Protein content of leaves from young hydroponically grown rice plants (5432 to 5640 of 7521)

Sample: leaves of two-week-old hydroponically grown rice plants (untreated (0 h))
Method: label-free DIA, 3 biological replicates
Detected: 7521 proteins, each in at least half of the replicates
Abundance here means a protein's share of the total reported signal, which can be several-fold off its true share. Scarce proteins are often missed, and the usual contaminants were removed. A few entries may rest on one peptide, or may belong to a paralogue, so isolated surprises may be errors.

| symbol | protein | amount (ppm) | detected in |
| --- | --- | --- | --- |
| Os12g0193200 | mRNA guanylyltransferase | 14 | 3/3 |
| Os04g0541100 | Os04g0541100 protein | 14 | 3/3 |
| OsJ_16727 | Uncharacterized protein | 14 | 3/3 |
| OSJNBa0017N12.24 | Metacaspase, having alternative splicing products | 14 | 3/3 |
| Os08g0500300 | Probable protein phosphatase 2C 66 | 14 | 3/3 |
| Os05g0490100 | 60S ribosomal protein L30 | 14 | 3/3 |
| Os02g0735100 | Os02g0735100 protein | 14 | 3/3 |
| Os06g0620600 | Os06g0620600 protein | 14 | 3/3 |
| P0471A11.31-2 | Poly(A) binding protein | 14 | 3/3 |
| P0548D03.38-1 | GDP-mannose 4,6-dehydratase | 14 | 3/3 |
| Os11g0603200 | Os11g0603200 protein | 14 | 3/3 |
| OJ1458_B07.124 | Os07g0645000 protein | 14 | 3/3 |
| OsJ_25592 | BZIP domain-containing protein | 14 | 3/3 |
| Os07g0516801 | Os07g0516801 protein | 14 | 3/3 |
| Os08g0250700 | ATP binding protein associated with cell differentiation Protein 1-4 | 14 | 3/3 |
| Os06g0318600 | Os06g0318600 protein | 14 | 3/3 |
| P0047B07.113 | Uncharacterized protein | 14 | 3/3 |
| Os07g0568900 | Os07g0568900 protein | 14 | 3/3 |
| SYP121 | Syntaxin-121 | 14 | 3/3 |
| LOC_Os03g16220 | Tropinone reductase, putative, expressed | 14 | 3/3 |
| PTAC12 | Protein PLASTID TRANSCRIPTIONALLY ACTIVE 12, chloroplastic | 14 | 3/3 |
| Os04g0382700 | Vacuolar protein sorting-associated protein 11 homolog | 14 | 3/3 |
| Os11g0642800 | Glutathione synthetase | 14 | 3/3 |
| Os10g0528200 | Glutathione S-transferase | 14 | 3/3 |
| Os01g0169900 | Os01g0169900 protein | 14 | 3/3 |
| Os01g0276200 | Os01g0276200 protein | 14 | 3/3 |
| Os06g0601000 | Os06g0601000 protein | 14 | 3/3 |
| OSJNBa0079B15.16 | Os03g0765800 protein | 14 | 3/3 |
| OSJNBa0027J18.14 | Os03g0734400 protein | 14 | 3/3 |
| Os02g0195800 | DnaJ homolog, subfamily C, member 9 | 14 | 3/3 |
| Os08g0504600 | Os08g0504600 protein | 14 | 3/3 |
| Os02g0556400 | Os02g0556400 protein | 14 | 3/3 |
| Os06g0252300 | Os06g0252300 protein | 14 | 3/3 |
| OsJ_31941 | Pre-mRNA-processing protein 40C | 14 | 3/3 |
| Os02g0819200 | Os02g0819200 protein | 14 | 3/3 |
| Os07g0545400 | Probable histone H2A.2 | 14 | 3/3 |
| Os06g0226600 | HVA22-like protein | 14 | 3/3 |
| Os04g0520000 | OSJNBa0019D11.5 protein | 14 | 3/3 |
| Os03g0858400 | Os03g0858400 protein | 14 | 3/3 |
| Os02g0258800 | Os02g0258800 protein | 14 | 3/3 |
| Os08g0242900 | Os08g0242900 protein | 14 | 3/3 |
| OSJNBa0027O01.3 | OSJNBa0027O01.3 protein | 14 | 3/3 |
| Os04g0450100 | Os04g0450100 protein | 14 | 3/3 |
| Os05g0365500 | Os05g0365500 protein | 14 | 3/3 |
| Os02g0794600 | Copper chaperone COX17-1 | 14 | 3/3 |
| Os09g0470900 | Os09g0470900 protein | 14 | 3/3 |
| OJ1167_G06.130 | Peroxidase | 14 | 3/3 |
| CYL4 | Cyclase-like protein 4 | 14 | 3/3 |
| Os05g0209100 | alpha-1,2-Mannosidase | 14 | 3/3 |
| OsJ_33306 | Transcriptional corepressor SEUSS | 14 | 3/3 |
| Os03g0205500 | Os03g0205500 protein | 14 | 3/3 |
| OsJ_09484 | XS domain-containing protein | 14 | 3/3 |
| Os06g0649500 | Os06g0649500 protein | 14 | 3/3 |
| OsJ_12865 | tRNA (guanine(26)-N(2))-dimethyltransferase | 14 | 3/3 |
| P0481E12.49-1 | GTP-binding protein GTP1 | 14 | 3/3 |
| Os08g0519800 | Os08g0519800 protein | 14 | 3/3 |
| OsJ_10943 | Uncharacterized protein | 14 | 3/3 |
| OJ1369_G08.10-2 | 20 kDa chaperonin, chloroplast | 14 | 3/3 |
| P0538C01.23 | MutT/nudix protein-like | 14 | 3/3 |
| Os03g0565500 | Elongation factor G, mitochondrial | 14 | 3/3 |
| Os02g0567900 | Os02g0567900 protein | 14 | 3/3 |
| OsJ_19964 | RRM domain-containing protein | 14 | 3/3 |
| OsJ_08966 | SMP-LTD domain-containing protein | 14 | 3/3 |
| Os01g0641100 | 5'-deoxynucleotidase | 14 | 3/3 |
| SIZ1 | E3 SUMO-protein ligase SIZ1 | 14 | 3/3 |
| OSJNBb0081K01.22 | Mitochondrial carrier protein | 14 | 3/3 |
| BIP2 | Heat shock 70 kDa protein BIP2 | 14 | 3/3 |
| Os01g0585300 | Os01g0585300 protein | 14 | 3/3 |
| Os12g0456200 | Os12g0456200 protein | 14 | 3/3 |
| OsJ_31136 | Glycosyl hydrolase family 95 N-terminal domain-containing protein | 14 | 3/3 |
| Os02g0649800 | Cytochrome b5 | 14 | 3/3 |
| Os04g0688200 | Peroxidase | 14 | 2/3 |
| OJ1012B02.6 | Os03g0264700 protein | 14 | 3/3 |
| LOC_Os11g06440 | CAA303718.1 protein | 14 | 3/3 |
| Os06g0677600 | Os06g0677600 protein | 14 | 3/3 |
| Os11g0544600 | Os11g0544600 protein | 14 | 3/3 |
| Os03g0410700 | Os03g0410700 protein | 14 | 3/3 |
| OsJ_16439 | peptidyl-tRNA hydrolase | 14 | 3/3 |
| Os02g0247200 | T-complex protein 1 subunit gamma | 14 | 3/3 |
| Os02g0196900 | beta-ketoacyl-[acyl-carrier-protein] synthase I | 13 | 3/3 |
| LOC_Os12g34130 | NADH-ubiquinone oxidoreductase chain 3 | 13 | 3/3 |
| OSJNBa0050F10.6 | Glutathione S-transferase | 13 | 3/3 |
| Os08g0512500 | Os08g0512500 protein | 13 | 3/3 |
| OsJ_21627 | Peroxidase | 13 | 3/3 |
| Os11g0637501 | Os11g0637501 protein | 13 | 3/3 |
| Os01g0868300 | DNA polymerase alpha catalytic subunit | 13 | 3/3 |
| Os08g0471900 | Os08g0471900 protein | 13 | 3/3 |
| Os07g0663700 | Os07g0663700 protein | 13 | 3/3 |
| OsJ_18505 | Inosine/uridine-preferring nucleoside hydrolase domain-containing protein | 13 | 3/3 |
| OsJ_23460 | Glycosyltransferase | 13 | 3/3 |
| OSJNBb0027B08.2 | Os03g0831900 protein | 13 | 3/3 |
| OsJ_03881 | Protein kinase domain-containing protein | 13 | 3/3 |
| OJ1120_C08.19 | RNase H domain-containing protein | 13 | 3/3 |
| OJ1339_F05.119 | Os07g0626100 protein | 13 | 3/3 |
| OsJ_31443 | Uncharacterized protein | 13 | 3/3 |
| Os12g0529400 | Os12g0529400 protein | 13 | 3/3 |
| Os05g0377000 | Acyl carrier protein | 13 | 3/3 |
| Os06g0670500 | Peptidyl-prolyl cis-trans isomerase | 13 | 3/3 |
| P0683B11.20-1 | Choline kinase CK2 | 13 | 3/3 |
| OsJ_09191 | Hydroxymethylglutaryl-CoA synthase | 13 | 3/3 |
| Os02g0810300 | ATP-dependent transporter | 13 | 3/3 |
| Os06g0597900 | Os06g0597900 protein | 13 | 3/3 |
| Os03g0292200 | Os03g0292200 protein | 13 | 3/3 |
| Os05g0168400 | Os05g0168400 protein | 13 | 3/3 |
| Os04g0527400 | OSJNBa0038O10.19 protein | 13 | 3/3 |
| Os03g0288700 | Os03g0288700 protein | 13 | 3/3 |
| Os05g0500450 | Os05g0500450 protein | 13 | 3/3 |
| Os02g0668400 | Os02g0668400 protein | 13 | 3/3 |
| OsJ_00962 | Cytochrome P450 71A1 | 13 | 3/3 |
| D14L | Probable esterase D14L | 13 | 3/3 |
| CIN7 | Beta-fructofuranosidase, insoluble isoenzyme 7 | 13 | 3/3 |
| OsJ_31243 | Uncharacterized protein | 13 | 3/3 |
| CHR719 | Probable ATP-dependent DNA helicase CHR719 | 13 | 3/3 |
| Os02g0102400 | Os02g0102400 protein | 13 | 3/3 |
| Os09g0529700 | Vacuolar protein sorting-associated protein | 13 | 3/3 |
| Os02g0224400 | Os02g0224400 protein | 13 | 3/3 |
| OsJ_03938 | Uncharacterized protein | 13 | 3/3 |
| CDKD-1 | Cyclin-dependent kinase D-1 | 13 | 3/3 |
| Os11g0158600 | Os11g0158600 protein | 13 | 3/3 |
| OsJ_32957 | Long-chain-fatty-acid--CoA ligase | 13 | 3/3 |
| Os01g0322800 | WD40 repeat-containing protein SMU1 | 13 | 3/3 |
| Os06g0704400 | Os06g0704400 protein | 13 | 3/3 |
| OsJ_03327 | Subtilisin-like protease SBT5.3 | 13 | 3/3 |
| Os01g0912700 | Os01g0912700 protein | 13 | 3/3 |
| Os09g0494200 | chitinase | 13 | 3/3 |
| OJ1111_B11.8 | Phospholipase | 13 | 3/3 |
| Os05g0571100 | Protein WHAT'S THIS FACTOR 1 homolog, chloroplastic | 13 | 3/3 |
| OJ1720_F04.101 | Sphingosine kinase | 13 | 3/3 |
| OSJNBb0022F23.5 | OSJNBb0022F23.5 protein | 13 | 3/3 |
| B1097D05.32 | DDE Tnp4 domain-containing protein | 13 | 3/3 |
| Os07g0461600 | Os07g0461600 protein | 13 | 3/3 |
| Os09g0476100 | Os09g0476100 protein | 13 | 3/3 |
| Os01g0128800 | Os01g0128800 protein | 13 | 3/3 |
| OsJ_12413 | Pre-mRNA polyadenylation factor Fip1 domain-containing protein | 13 | 3/3 |
| OsJ_19476 | ATP synthase subunit beta | 13 | 3/3 |
| Os03g0554900 | Os03g0554900 protein | 13 | 3/3 |
| OsJ_09809 | RING-type E3 ubiquitin transferase | 13 | 3/3 |
| Os06g0634600 | Os06g0634600 protein | 13 | 3/3 |
| OsJ_13849 | Vacuolar protein sorting-associated protein 54 C-terminal domain-containing protein | 13 | 3/3 |
| HRD1 | ERAD-associated E3 ubiquitin-protein ligase HRD1 | 13 | 3/3 |
| OsJ_19560 | Uncharacterized protein | 13 | 3/3 |
| GUT1/Os01g0926700 | Probable glucuronosyltransferase GUT1 | 13 | 3/3 |
| ALN | Probable allantoinase | 13 | 3/3 |
| Os06g0121500 | Os06g0121500 protein | 13 | 3/3 |
| Os07g0694300 | Peroxidase | 13 | 3/3 |
| P0666G04.7 | FRIGIDA-like protein | 13 | 3/3 |
| Os06g0697000 | Xyloglucan endotransglucosylase/hydrolase | 13 | 3/3 |
| P0461B08.8-1 | Uncharacterized protein | 13 | 3/3 |
| OsJ_14150 | Germin-like protein | 13 | 3/3 |
| OsJ_17672 | Uncharacterized protein | 13 | 3/3 |
| Os01g0752700 | Os01g0752700 protein | 13 | 3/3 |
| Os01g0514300 | HEAT repeat-containing protein-like | 13 | 3/3 |
| OsJ_29909 | Uncharacterized protein | 13 | 3/3 |
| Os07g0191700 | Os07g0191700 protein | 13 | 3/3 |
| Os01g0196500 | PRA1 family protein | 13 | 3/3 |
| Os09g0253000 | NOI protein | 13 | 3/3 |
| Os04g0599400 | Phospholipid scramblase | 13 | 3/3 |
| AMT1-1 | Ammonium transporter 1 member 1 | 13 | 3/3 |
| OsJ_16963 | Legume lectin domain-containing protein | 13 | 3/3 |
| Os09g0298400 | Os09g0298400 protein | 13 | 3/3 |
| Os01g0660900 | Os01g0660900 protein | 13 | 3/3 |
| P0434B04.2-1 | Os01g0147200 protein | 13 | 3/3 |
| Os01g0841800 | Os01g0841800 protein | 13 | 3/3 |
| Os03g0699400 | Os03g0699400 protein | 13 | 3/3 |
| Os06g0535300 | DNAJ heat shock N-terminal domain-containing protein | 13 | 3/3 |
| Os01g0963600 | Bundle sheath cell specific protein 1 | 13 | 2/3 |
| Os05g0170800 | Os05g0170800 protein | 13 | 3/3 |
| Os01g0742300 | D-threonine dehydrogenase | 13 | 3/3 |
| OsJ_20178 | AAA+ ATPase domain-containing protein | 13 | 3/3 |
| Os05g0447580 | Mediator of RNA polymerase II transcription subunit 13 | 13 | 3/3 |
| Os03g0198400 | serine--tRNA ligase | 13 | 3/3 |
| Os03g0322200 | Os03g0322200 protein | 13 | 3/3 |
| Os01g0248701 | Os01g0248701 protein | 13 | 3/3 |
| Os05g0176500 | Os05g0176500 protein | 13 | 3/3 |
| Os08g0269500 | Os08g0269500 protein | 13 | 3/3 |
| Os06g0601100 | Os06g0601100 protein | 13 | 3/3 |
| Os08g0154700 | Sm-like protein LSM2 | 13 | 3/3 |
| Os02g0266100 | U1 small nuclear ribonucleoprotein C | 13 | 3/3 |
| Os06g0140100 | Leucine carboxyl methyltransferase 1 homolog | 13 | 3/3 |
| OsJ_33380 | mRNA guanylyltransferase | 13 | 3/3 |
| OsJ_09492 | Protein kinase domain-containing protein | 13 | 3/3 |
| APY2 | Probable apyrase 2 | 13 | 3/3 |
| B1130E10.133 | Uncharacterized protein | 13 | 3/3 |
| Os06g0593100 | Os06g0593100 protein | 13 | 3/3 |
| OsJ_12391 | SWI/SNF complex subunit SWI3D | 13 | 3/3 |
| Os09g0294000 | Aspartate kinase-homoserine dehydrogenase | 13 | 3/3 |
| OsJ_22998 | Uncharacterized protein | 13 | 3/3 |
| Os08g0185300 | Os08g0185300 protein | 13 | 3/3 |
| Os08g0244500 | Os08g0244500 protein | 13 | 3/3 |
| GSTU1 | Probable glutathione S-transferase GSTU1 | 13 | 3/3 |
| NAP1 | Probable protein NAP1 | 13 | 3/3 |
| Os07g0491900 | Os07g0491900 protein | 13 | 3/3 |
| Os05g0169000 | Thioredoxin H4-2 | 13 | 3/3 |
| Os10g0497100 | 1-acyl-sn-glycerol-3-phosphate acyltransferase | 13 | 3/3 |
| GH3.5 | Jasmonoyl--L-amino acid synthetase GH3.5 | 13 | 3/3 |
| OsJ_08956 | RmlD-like substrate binding domain-containing protein | 13 | 3/3 |
| Os01g0141900 | Os01g0141900 protein | 13 | 3/3 |
| P0018C10.44-1 | Hexosyltransferase | 13 | 3/3 |
| HRD3 | ERAD-associated E3 ubiquitin-protein ligase component HRD3 | 13 | 3/3 |
| Os05g0121500 | 50S ribosomal protein L10 | 13 | 3/3 |
| Os04g0458600 | Aldose 1-epimerase | 13 | 3/3 |
| Os05g0318700 | Os05g0318700 protein | 13 | 3/3 |
| Os07g0158200 | Hydrolase, TatD family like protein | 13 | 3/3 |
| OsJ_36616 | Mitochondrial import receptor subunit TOM5 homolog | 13 | 3/3 |
| OsJ_02609 | Protein kinase domain-containing protein | 13 | 3/3 |
| B1015H11.141 | GCN5-related N-acetyltransferase-like | 13 | 3/3 |
| KINUA | Kinesin-like protein KIN-UA | 13 | 3/3 |
| Os05g0516800 | GTP-binding protein RIC2 | 13 | 3/3 |
| Os03g0850200 | Cytochrome P450 | 13 | 3/3 |